CBM20 domain-containing protein (A0A0R0L9H1), Glycine max

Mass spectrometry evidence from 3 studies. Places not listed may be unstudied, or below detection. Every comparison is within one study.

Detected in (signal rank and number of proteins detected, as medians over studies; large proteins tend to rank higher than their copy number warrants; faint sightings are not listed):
seed	#620 of 3500 (1 study)
alternative protein food	#1300 of 4300 (1 study)
leaf	#2300 of 7200 (1 study)